# Eif1b Eukaryotic translation initiation factor 1B in Rattus norvegicus [A0A8I5ZL75]

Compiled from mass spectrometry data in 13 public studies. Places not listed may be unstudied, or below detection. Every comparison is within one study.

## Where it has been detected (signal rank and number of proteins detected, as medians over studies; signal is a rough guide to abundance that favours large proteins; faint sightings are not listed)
INS-1E cells — #1100 of 10000 (1 study)
trigeminal ganglion — #900 of 4800 (1 study)
kidney — #1700 of 7600 (2 studies, 780 to 2500)
cerebral cortex — #1200 of 3900 (1 study)
bone marrow mesenchymal stromal cells — #2300 of 7300 (1 study)
medial amygdala — #2000 of 4500 (1 study)
PC12 cells — #2200 of 3900 (1 study)
spinal cord — #3100 of 7100 (1 study)
testis — #2900 of 5600 (1 study)
R28 cells — #2800 of 4200 (1 study)
frontal cortex — #3600 of 5800 (2 studies, 2800 to 4400)

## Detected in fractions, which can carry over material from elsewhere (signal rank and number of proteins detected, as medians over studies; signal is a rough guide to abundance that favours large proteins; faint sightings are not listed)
INS-1E cells, cytoplasm — #520 of 6800 (1 study)
INS-1E cells, membranes — #1900 of 9300 (1 study)

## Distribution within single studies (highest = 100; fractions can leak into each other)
fractions of INS-1E cells: cytoplasm 100, whole 27, membranes 14, nucleus 1

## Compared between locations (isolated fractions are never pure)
Rattus norvegicus INS-1E cells; cytoplasm vs total lysate: 2.5x higher (n=3)
Rattus norvegicus INS-1E cells; membrane fraction vs total lysate: 2.3x lower (n=3)
Rattus norvegicus INS-1E cells; nucleus vs total lysate: 17x lower (n=3)